Title: Syce1 (Synaptonemal complex central element protein 1), Mus musculus

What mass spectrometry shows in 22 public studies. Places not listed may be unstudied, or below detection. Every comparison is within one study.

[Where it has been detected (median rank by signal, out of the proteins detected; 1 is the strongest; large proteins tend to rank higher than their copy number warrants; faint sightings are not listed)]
• round spermatids; no. 560 of 6100 (2 studies, 450 to 670)
• spermatocytes; no. 630 of 7000 (1 study)
• spermatogonia; no. 1500 of 5900 (2 studies, 1300 to 1700)
• testis; no. 1900 of 5500 (8 studies, middle half 1400 to 2200)
• embryonic stem cells; no. 3400 of 6000 (8 studies, middle half 2200 to 4100)

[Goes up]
• Lsd1 knockout vs wild type — mouse CCE embryonic stem cells — 1.4× (n=4)

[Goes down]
• 72 h of epiblast-like cell induction vs untreated — mouse embryonic stem cells (E14TG2a) differentiated towards epiblast-like cells — 2.6× (n=4)
• 72 h vs 0 h — mouse embryonic stem cell-derived gastruloids — quantified only in 0 h (n=3)
• 96 h vs 0 h — mouse embryonic stem cell-derived gastruloids — quantified only in 0 h (n=3)
• 120 h vs 0 h — mouse embryonic stem cell-derived gastruloids — quantified only in 0 h (n=3)
• NHWD870 (4 mg/kg, 3 weeks) vs untreated — testis of six-week-old male C57 mice — 1.4× (n=3)
• Stra8-Cre Rnu11 (U11 snRNA) knockout vs control — testes of postnatal day 14 mice — 1.8× (n=3)